Rbp3 (Retinol-binding protein 3) in Mus musculus

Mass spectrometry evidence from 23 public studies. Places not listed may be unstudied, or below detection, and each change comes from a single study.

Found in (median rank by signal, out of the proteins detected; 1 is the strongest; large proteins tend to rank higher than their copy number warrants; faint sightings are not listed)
* retina — #88 of 3100 (15 studies, middle half 43 to 150)
* neural retina — #170 of 6200 (2 studies, 36 to 310)
* cone photoreceptors — #370 of 1100 (1 study)
* rod photoreceptors — #630 of 1100 (1 study)

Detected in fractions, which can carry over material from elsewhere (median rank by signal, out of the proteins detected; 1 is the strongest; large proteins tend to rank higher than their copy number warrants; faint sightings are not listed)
* retina photoreceptor segments, photoreceptor segments — #82 of 3000 (1 study)
* retina, membranes — #86 of 2600 (2 studies, 34 to 140)
* retina outer nuclear layer, outer nuclear layer — #140 of 3200 (1 study)

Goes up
* brain of C57BL/6J mice; 4 weeks vs 1 week of age: 2.5-fold (n=9)
* tears of adult female mice; corneal abrasion (18 h) vs basal, in Pax6+/- mutant mice: quantified only in Female mutant abraded (n=5)

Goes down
* retinas of adult C57BL/6J mice; Rho P23H/WT retinitis pigmentosa model vs wild type: 1.7-fold (n=8)
* retina of dark-reared C57BL/6J mice at about postnatal day 37; rd10 retinal degeneration vs wild type, both dark-reared: 1.8-fold (n=4)
* retinas of young adult C57BL/6J mice raised in the dark until P28 then in cyclic light; rd10 retinal degeneration vs wild type: 55-fold (n=6)
* retina of Oat mutant mouse line; Oat knockout vs heterozygous: 1.5-fold (n=4)

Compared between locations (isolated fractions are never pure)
* Mus musculus; outer nuclear layer vs photoreceptor segments, in control mice: 1.7-fold lower (n=6)